== Tb927.11.17000 AIR9-like protein, Trypanosoma brucei ==

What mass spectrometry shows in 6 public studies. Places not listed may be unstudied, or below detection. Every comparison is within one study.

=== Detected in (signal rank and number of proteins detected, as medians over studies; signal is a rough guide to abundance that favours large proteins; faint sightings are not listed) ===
  bloodstream form; no. 57 of 3900 (1 study)
  cultured cells; no. 83 of 3700 (4 studies, 41 to 190)

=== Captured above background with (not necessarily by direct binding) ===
  anti-GFP pull-downs from cryomilled Trypanosoma brucei cells | TbVPS23 pull-down vs untagged control pull-down | 3.7-fold (n=2)